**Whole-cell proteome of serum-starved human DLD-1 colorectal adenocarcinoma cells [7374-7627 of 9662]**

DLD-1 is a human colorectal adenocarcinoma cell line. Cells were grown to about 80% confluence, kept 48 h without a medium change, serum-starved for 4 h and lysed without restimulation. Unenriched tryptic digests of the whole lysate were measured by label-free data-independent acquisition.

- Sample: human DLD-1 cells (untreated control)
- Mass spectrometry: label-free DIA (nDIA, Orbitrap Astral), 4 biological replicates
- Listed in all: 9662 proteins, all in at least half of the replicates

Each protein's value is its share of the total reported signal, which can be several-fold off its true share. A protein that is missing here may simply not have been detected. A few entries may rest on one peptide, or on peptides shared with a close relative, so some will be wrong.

| gene | description | amount (ppm) |
| --- | --- | --- |
| SMIM8 | Small integral membrane protein 8 | 5.3 |
| ATP13A2 | Polyamine-transporting ATPase 13A2 | 5.3 |
| TRIM44 | Tripartite motif-containing protein 44 | 5.3 |
| CNOT6L | CCR4-NOT transcription complex subunit 6-like | 5.3 |
| FHIP1A | FHF complex subunit HOOK-interacting protein 1A | 5.3 |
| GDPGP1 | GDP-D-glucose phosphorylase 1 | 5.3 |
| KRT9 | Keratin, type I cytoskeletal 9 | 5.3 |
| BLOC1S6 | Biogenesis of lysosome-related organelles complex 1 subunit 6 | 5.3 |
| SIRT2 | NAD-dependent protein deacetylase sirtuin-2 | 5.3 |
| THUMPD2 | U6 snRNA (guanine-N(2))-methyltransferase THUMPD2 | 5.3 |
| PSRC1 | Proline/serine-rich coiled-coil protein 1 | 5.3 |
| HMSD | Serpin-like protein HMSD | 5.3 |
| ZDHHC7 | Palmitoyltransferase ZDHHC7 | 5.2 |
| POC1A | POC1 centriolar protein homolog A | 5.2 |
| BIRC5 | Baculoviral IAP repeat-containing protein 5 | 5.2 |
| CDK2AP1 | Cyclin-dependent kinase 2-associated protein 1 | 5.2 |
| WWC2 | Protein WWC2 | 5.2 |
| TUBGCP5 | Gamma-tubulin complex component 5 | 5.2 |
| IRF5 | Interferon regulatory factor 5 | 5.2 |
| ZNF783 | Zinc finger protein 783 | 5.2 |
| PKIB | cAMP-dependent protein kinase inhibitor beta | 5.2 |
| FAS | Tumor necrosis factor receptor superfamily member 6 | 5.2 |
| NUDT22 | Uridine diphosphate glucose pyrophosphatase NUDT22 | 5.2 |
| PIMREG | Protein PIMREG | 5.2 |
| PRUNE2 | Protein prune homolog 2 | 5.2 |
| ENC1 | Ectoderm-neural cortex protein 1 | 5.2 |
| FXYD3 | FXYD domain-containing ion transport regulator 3 | 5.2 |
| SLC26A6 | Solute carrier family 26 member 6 | 5.2 |
| ATF6 | Cyclic AMP-dependent transcription factor ATF-6 alpha | 5.2 |
| TBC1D14 | TBC1 domain family member 14 | 5.2 |
| MOSPD1 | Motile sperm domain-containing protein 1 | 5.2 |
| SLC37A4 | Glucose-6-phosphate exchanger SLC37A4 | 5.2 |
| CCDC102A | Coiled-coil domain-containing protein 102A | 5.2 |
| BTBD9 | BTB/POZ domain-containing protein 9 | 5.2 |
| GPSM2 | G-protein-signaling modulator 2 | 5.2 |
| OTUD5 | OTU domain-containing protein 5 | 5.2 |
| FBXL17 | F-box/LRR-repeat protein 17 | 5.2 |
| COL17A1 | Collagen alpha-1(XVII) chain | 5.2 |
| UNC13B | Protein unc-13 homolog B | 5.2 |
| DOP1A | Protein DOP1A | 5.2 |
| AFF1 | AF4/FMR2 family member 1 | 5.2 |
| EPC1 | Enhancer of polycomb homolog 1 | 5.2 |
| FOSL1 | Fos-related antigen 1 | 5.2 |
| RAB11FIP2 | Rab11 family-interacting protein 2 | 5.2 |
| PAN2 | PAN2-PAN3 deadenylation complex catalytic subunit PAN2 | 5.2 |
| FBXW9 | F-box/WD repeat-containing protein 9 | 5.2 |
| CDC37L1 | Hsp90 co-chaperone Cdc37-like 1 | 5.2 |
| MPV17 | Mitochondrial inner membrane protein Mpv17 | 5.2 |
| DEPDC7 | DEP domain-containing protein 7 | 5.2 |
| HNMT | Histamine N-methyltransferase | 5.2 |
| KLHDC3 | Kelch domain-containing protein 3 | 5.2 |
| RDH10 | Retinol dehydrogenase 10 | 5.2 |
| FZD7 | Frizzled-7 | 5.2 |
| ENTPD6 | Ectonucleoside triphosphate diphosphohydrolase 6 | 5.2 |
| NOSTRIN | Nostrin | 5.2 |
| ASTE1 | Single-strand DNA endonuclease ASTE1 | 5.1 |
| TMEM267 | Transmembrane protein 267 | 5.1 |
| KLF3 | Krueppel-like factor 3 | 5.1 |
| CCDC88A | Girdin | 5.1 |
| AP5B1 | AP-5 complex subunit beta-1 | 5.1 |
| ALKBH3 | Alpha-ketoglutarate-dependent dioxygenase alkB homolog 3 | 5.1 |
| ARSA | Arylsulfatase A | 5.1 |
| FCHSD1 | F-BAR and double SH3 domains protein 1 | 5.1 |
| RNASEL | 2-5A-dependent ribonuclease | 5.1 |
| NUDT14 | Uridine diphosphate glucose pyrophosphatase NUDT14 | 5.1 |
| CLN8 | Protein CLN8 | 5.1 |
| ZFYVE27 | Protrudin | 5.1 |
| SRGAP3 | SLIT-ROBO Rho GTPase-activating protein 3 | 5.1 |
| SGMS1 | Phosphatidylcholine:ceramide cholinephosphotransferase 1 | 5.1 |
| LRP6 | Low-density lipoprotein receptor-related protein 6 | 5.1 |
| ARID5B | AT-rich interactive domain-containing protein 5B | 5.1 |
| TMEM101 | Transmembrane protein 101 | 5.1 |
| AMD1 | S-adenosylmethionine decarboxylase proenzyme | 5.1 |
| REX1BD | Required for excision 1-B domain-containing protein | 5.1 |
| ZNF629 | Zinc finger protein 629 | 5.1 |
| PANK2 | Pantothenate kinase 2, mitochondrial | 5.1 |
| IFT80 | Intraflagellar transport protein 80 homolog | 5.1 |
| PIAS1 | E3 SUMO-protein ligase PIAS1 | 5.1 |
| CENPW | Centromere protein W | 5.1 |
| AHRR | Aryl hydrocarbon receptor repressor | 5.1 |
| DEGS1 | Sphingolipid delta(4)-desaturase DES1 | 5.1 |
| OBI1 | ORC ubiquitin ligase 1 | 5.1 |
| HOXB6 | Homeobox protein Hox-B6 | 5.1 |
| EME1 | Structure-specific endonuclease subunit EME1 | 5.1 |
| SYTL5 | Synaptotagmin-like protein 5 | 5.1 |
| TMEM184C | Transmembrane protein 184C | 5.1 |
| POTEJ | POTE ankyrin domain family member J | 5.1 |
| MRPL52 | Large ribosomal subunit protein mL52 | 5.1 |
| ZNG1C/ZNG1E | Zinc-regulated GTPase metalloprotein activator 1C | 5.1 |
| WWC1 | Protein KIBRA | 5.1 |
| CCDC167 | Coiled-coil domain-containing protein 167 | 5.1 |
| APBA3 | Amyloid-beta A4 precursor protein-binding family A member 3 | 5.1 |
| SETDB2 | Histone-lysine N-methyltransferase SETDB2 | 5.1 |
| MAP2K5 | Dual specificity mitogen-activated protein kinase kinase 5 | 5.1 |
| PAN3 | PAN2-PAN3 deadenylation complex subunit PAN3 | 5.1 |
| ZBTB43 | Zinc finger and BTB domain-containing protein 43 | 5.1 |
| ERN1 | Serine/threonine-protein kinase/endoribonuclease IRE1 | 5.1 |
| TTC12 | Tetratricopeptide repeat protein 12 | 5.1 |
| IFT20 | Intraflagellar transport protein 20 homolog | 5.1 |
| VASN | Vasorin | 5 |
| CCDC91 | Coiled-coil domain-containing protein 91 | 5 |
| SLC26A2 | Sulfate transporter | 5 |
| GCH1 | GTP cyclohydrolase 1 | 5 |
| SUPT20H | Transcription factor SPT20 homolog | 5 |
| CCDC144CP | Putative coiled-coil domain-containing protein 144C | 5 |
| RAVER2 | Ribonucleoprotein PTB-binding 2 | 5 |
| TMEM51 | Transmembrane protein 51 | 5 |
| MLXIP | MLX-interacting protein | 5 |
| CAMKK1 | Calcium/calmodulin-dependent protein kinase kinase 1 | 5 |
| UST | Uronyl 2-sulfotransferase | 5 |
| SMOX | Spermine oxidase | 5 |
| APOBEC3G | DNA dC->dU-editing enzyme APOBEC-3G | 5 |
| TGFBR3 | Transforming growth factor beta receptor type 3 | 5 |
| LIPE | Hormone-sensitive lipase | 5 |
| KLHDC2 | Kelch domain-containing protein 2 | 5 |
| SFT2D1 | Vesicle transport protein SFT2A | 5 |
| FES | Tyrosine-protein kinase Fes/Fps | 5 |
| ZNF620 | Zinc finger protein 620 | 5 |
| IKZF5 | Zinc finger protein Pegasus | 5 |
| B3GLCT | Beta-1,3-glucosyltransferase | 5 |
| IFT81 | Intraflagellar transport protein 81 homolog | 5 |
| CYB561 | Transmembrane ascorbate-dependent reductase CYB561 | 5 |
| RHOD | Rho-related GTP-binding protein RhoD | 5 |
| CCDC85C | Coiled-coil domain-containing protein 85C | 5 |
| LNX2 | Ligand of Numb protein X 2 | 5 |
| SGMS2 | Phosphatidylcholine:ceramide cholinephosphotransferase 2 | 5 |
| PPM1L | Protein phosphatase 1L | 5 |
| CHD6 | Chromodomain-helicase-DNA-binding protein 6 | 5 |
| KLHL20 | Kelch-like protein 20 | 5 |
| FCHSD2 | F-BAR and double SH3 domains protein 2 | 5 |
| TRIM13 | E3 ubiquitin-protein ligase TRIM13 | 5 |
| SPRYD3 | SPRY domain-containing protein 3 | 5 |
| TMEM9 | Proton-transporting V-type ATPase complex assembly regulator TMEM9 | 5 |
| TAB3 | TGF-beta-activated kinase 1 and MAP3K7-binding protein 3 | 5 |
| MLLT6 | Protein AF-17 | 4.9 |
| MTBP | Mdm2-binding protein | 4.9 |
| HSPBAP1 | HSPB1-associated protein 1 | 4.9 |
| CARD10 | Caspase recruitment domain-containing protein 10 | 4.9 |
| UBE2J2 | Ubiquitin-conjugating enzyme E2 J2 | 4.9 |
| DDIT4 | DNA damage-inducible transcript 4 protein | 4.9 |
| FAM171B | Protein FAM171B | 4.9 |
| ANKRD26 | Ankyrin repeat domain-containing protein 26 | 4.9 |
| MOB3B | MOB kinase activator 3B | 4.9 |
| PDILT | Protein disulfide-isomerase-like protein of the testis | 4.9 |
| PTTG1IP | Pituitary tumor-transforming gene 1 protein-interacting protein | 4.9 |
| ABCD4 | Lysosomal cobalamin transporter ABCD4 | 4.9 |
| GIGYF1 | GRB10-interacting GYF protein 1 | 4.9 |
| MED7 | Mediator of RNA polymerase II transcription subunit 7 | 4.9 |
| RGS3 | Regulator of G-protein signaling 3 | 4.9 |
| ZFYVE21 | Zinc finger FYVE domain-containing protein 21 | 4.9 |
| CYREN | Cell cycle regulator of non-homologous end joining | 4.9 |
| SEC14L1 | SEC14-like protein 1 | 4.9 |
| CAMKMT | Calmodulin-lysine N-methyltransferase | 4.9 |
| SENP6 | Sentrin-specific protease 6 | 4.9 |
| ADARB1 | Double-stranded RNA-specific editase 1 | 4.9 |
| VIPR1 | Vasoactive intestinal polypeptide receptor 1 | 4.9 |
| DOT1L | Histone-lysine N-methyltransferase, H3 lysine-79 specific | 4.9 |
| PADI3 | Protein-arginine deiminase type-3 | 4.9 |
| ARL14EP | ARL14 effector protein | 4.9 |
| ZNF771 | Zinc finger protein 771 | 4.9 |
| MID1 | E3 ubiquitin-protein ligase Midline-1 | 4.9 |
| TFAP2C | Transcription factor AP-2 gamma | 4.9 |
| FAM81B | Protein FAM81B | 4.9 |
| FANCL | E3 ubiquitin-protein ligase FANCL | 4.9 |
| RAB2B | Ras-related protein Rab-2B | 4.9 |
| TOPORS | E3 ubiquitin-protein ligase Topors | 4.9 |
| GPCPD1 | Glycerophosphocholine phosphodiesterase GPCPD1 | 4.9 |
| SIK2 | Serine/threonine-protein kinase SIK2 | 4.9 |
| CDK18 | Cyclin-dependent kinase 18 | 4.8 |
| RHBDF2 | Inactive rhomboid protein 2 | 4.8 |
| GORAB | RAB6-interacting golgin | 4.8 |
| BCOR | BCL-6 corepressor | 4.8 |
| POLR3H | DNA-directed RNA polymerase III subunit RPC8 | 4.8 |
| CREB3L1 | Cyclic AMP-responsive element-binding protein 3-like protein 1 | 4.8 |
| ZZZ3 | ZZ-type zinc finger-containing protein 3 | 4.8 |
| ASRGL1 | Isoaspartyl peptidase/L-asparaginase | 4.8 |
| GTF2IRD1 | General transcription factor II-I repeat domain-containing protein 1 | 4.8 |
| DNLZ | DNL-type zinc finger protein | 4.8 |
| PLPP1 | Phospholipid phosphatase 1 | 4.8 |
| HSPB6 | Heat shock protein beta-6 | 4.8 |
| TTC39A | Tetratricopeptide repeat protein 39A | 4.8 |
| SLC38A9 | Neutral amino acid transporter 9 | 4.8 |
| DALRD3 | DALR anticodon-binding domain-containing protein 3 | 4.8 |
| ALS2CL | ALS2 C-terminal-like protein | 4.8 |
| PIGH | Phosphatidylinositol N-acetylglucosaminyltransferase subunit H | 4.8 |
| GPRC5C | G-protein coupled receptor family C group 5 member C | 4.8 |
| FAM133A | Protein FAM133A | 4.8 |
| ZNF840P | Zinc finger protein 840 | 4.8 |
| METTL2A | tRNA N(3)-cytidine methyltransferase METTL2A | 4.8 |
| TMEM131L | Transmembrane protein 131-like | 4.8 |
| CDHR5 | Cadherin-related family member 5 | 4.8 |
| MITF | Microphthalmia-associated transcription factor | 4.8 |
| TAF1 | Transcription initiation factor TFIID subunit 1 | 4.8 |
| USB1 | U6 snRNA phosphodiesterase 1 | 4.8 |
| ZBTB1 | Zinc finger and BTB domain-containing protein 1 | 4.8 |
| CRCP | DNA-directed RNA polymerase III subunit RPC9 | 4.8 |
| KCNE3 | Potassium voltage-gated channel subfamily E member 3 | 4.8 |
| FBXO5 | F-box only protein 5 | 4.8 |
| TMEM260 | Protein O-mannosyl-transferase TMEM260 | 4.8 |
| MB | Myoglobin | 4.7 |
| RELL1 | RELT-like protein 1 | 4.7 |
| SNRNP48 | U11/U12 small nuclear ribonucleoprotein 48 kDa protein | 4.7 |
| SLC4A8 | Electroneutral sodium bicarbonate exchanger 1 | 4.7 |
| WWOX | WW domain-containing oxidoreductase | 4.7 |
| STRADA | STE20-related kinase adapter protein alpha | 4.7 |
| ING5 | Inhibitor of growth protein 5 | 4.7 |
| KLK10 | Kallikrein-10 | 4.7 |
| TVP23C | Golgi apparatus membrane protein TVP23 homolog C | 4.7 |
| PRR12 | Proline-rich protein 12 | 4.7 |
| FGFR1 | Fibroblast growth factor receptor 1 | 4.7 |
| UMAD1 | UBAP1-MVB12-associated (UMA)-domain containing protein 1 | 4.7 |
| TMEM186 | Transmembrane protein 186 | 4.7 |
| ZNF407 | Zinc finger protein 407 | 4.7 |
| PUSL1 | tRNA pseudouridine synthase-like 1 | 4.7 |
| GMCL1 | Germ cell-less protein-like 1 | 4.7 |
| MAPKAP1 | Target of rapamycin complex 2 subunit MAPKAP1 | 4.7 |
| MTFR1 | Mitochondrial fission regulator 1 | 4.7 |
| PTTG1 | Securin | 4.7 |
| PRMT6 | Protein arginine N-methyltransferase 6 | 4.7 |
| SETD6 | N-lysine methyltransferase SETD6 | 4.7 |
| FZD6 | Frizzled-6 | 4.7 |
| METTL18 | Histidine protein methyltransferase 1 homolog | 4.7 |
| PAGR1 | PAXIP1-associated glutamate-rich protein 1 | 4.7 |
| TADA2A | Transcriptional adapter 2-alpha | 4.7 |
| FOXP1 | Forkhead box protein P1 | 4.7 |
| THAP4 | Peroxynitrite isomerase THAP4 | 4.7 |
| SENP7 | Sentrin-specific protease 7 | 4.7 |
| COX14 | Cytochrome c oxidase assembly protein COX14 | 4.7 |
| KLHL26 | Kelch-like protein 26 | 4.7 |
| PIAS4 | E3 SUMO-protein ligase PIAS4 | 4.7 |
| ZNF48 | Zinc finger protein 48 | 4.7 |
| EMILIN3 | EMILIN-3 | 4.7 |
| TRPM7 | Transient receptor potential cation channel subfamily M member 7 | 4.7 |
| TMEM222 | Transmembrane protein 222 | 4.7 |
| PGBD3 | PiggyBac transposable element-derived protein 3 | 4.7 |
| CCL26 | C-C motif chemokine 26 | 4.6 |
| TMCC1 | Transmembrane and coiled-coil domains protein 1 | 4.6 |
| ITGA9 | Integrin alpha-9 | 4.6 |
| C2CD2L | Phospholipid transfer protein C2CD2L | 4.6 |
| USP37 | Ubiquitin carboxyl-terminal hydrolase 37 | 4.6 |
| C2orf72 | Uncharacterized protein C2orf72 | 4.6 |
| XYLT2 | Xylosyltransferase 2 | 4.6 |
| KIAA1586 | E3 SUMO-protein ligase KIAA1586 | 4.6 |
| DENND4A | C-myc promoter-binding protein | 4.6 |
| ZNF507 | Zinc finger protein 507 | 4.6 |
| FASTKD1 | FAST kinase domain-containing protein 1, mitochondrial | 4.6 |
| CCDC110 | Coiled-coil domain-containing protein 110 | 4.6 |
| ZNRF2 | E3 ubiquitin-protein ligase ZNRF2 | 4.6 |
| SREBF2 | Sterol regulatory element-binding protein 2 | 4.6 |
| GALNT4 | Polypeptide N-acetylgalactosaminyltransferase 4 | 4.6 |
| LAMC3 | Laminin subunit gamma-3 | 4.6 |
| WDSUB1 | WD repeat, SAM and U-box domain-containing protein 1 | 4.6 |
| TBC1D7 | TBC1 domain family member 7 | 4.6 |
| FIZ1 | Flt3-interacting zinc finger protein 1 | 4.6 |